# Pseudomonas putida PP_3691 DNA helicase-related protein

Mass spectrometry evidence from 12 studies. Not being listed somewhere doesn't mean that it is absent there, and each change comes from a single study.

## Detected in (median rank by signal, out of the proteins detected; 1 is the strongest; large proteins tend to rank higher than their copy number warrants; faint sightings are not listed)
- cultured cells — rank 700 of 2000 (12 studies, middle half 440 to 1000)

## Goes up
- acetate vs glucose as carbon source [Pseudomonas putida KT2440 wild-type strain cultures]: 1.8x (n=3)
- glucose with acetate vs glucose alone [Pseudomonas putida KT2440 wild-type strain cultures]: 1.9x (n=3)

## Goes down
- evolved strain LSM1 vs parental strain JE3692, both in glucose minimal medium [cells of engineered Pseudomonas putida KT2440 strains]: 3.2x (n=4)
- evolved strain LSM1 vs parental strain JE3692, both in high sugar mixture medium [cells of engineered Pseudomonas putida KT2440 strains]: 4.1x (n=4)
- 24 h vs 8 h in deepwell plates [Pseudomonas putida KT2440 engineered strain 2595]: 2.2x (n=3)
- 48 h vs 8 h in deepwell plates [Pseudomonas putida KT2440 engineered strain 2595]: 3.9x (n=3)
- CRISPRi PP_0368+PP_0528+PP_0812 vs control strain [Pseudomonas putida KT2440 CRISPRi strains engineered for isoprenol production]: 2.1x (n=3)
- CRISPRi PP_0812+PP_0813+PP_1317 vs control strain [Pseudomonas putida KT2440 CRISPRi strains engineered for isoprenol production]: 2.6x (n=3)
- CRISPRi PP_0812+PP_0815+PP_2136 vs control strain [Pseudomonas putida KT2440 CRISPRi strains engineered for isoprenol production]: 2.8x (n=3)
- CRISPRi PP_0812+PP_0815+PP_4189 vs control strain [Pseudomonas putida KT2440 CRISPRi strains engineered for isoprenol production]: 2x (n=3)
- gacA E197K and fabB L77P double mutant vs parental strain, both grown in 100 mM acetate [genome-reduced Pseudomonas putida KT2440 SEM1.4 cells grown on acetate minimal medium]: 27x (n=4)

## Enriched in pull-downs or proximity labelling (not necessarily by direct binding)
- PQQ2 probe vs native PQQ [Pseudomonas putida KT2440 cells labeled in situ and enriched on streptavidin]: 2.4x (n=4)
- PQQ4 probe vs native PQQ [Pseudomonas putida KT2440 cells labeled in situ and enriched on streptavidin]: 2.2x (n=4)